Title: Gallus gallus XP_015146313.1, far upstream element-binding protein 1 isoform X1

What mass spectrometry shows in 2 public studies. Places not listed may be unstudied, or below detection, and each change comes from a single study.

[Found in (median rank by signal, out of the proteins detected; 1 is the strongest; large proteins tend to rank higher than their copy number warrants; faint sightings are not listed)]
* DF-1 cells (Gallus gallus with Infectious bursal disease virus): #440 of 2900 (1 study)
* DF-1 cells: #470 of 2800 (1 study)
* upper beak epithelium: #830 of 1500 (1 study)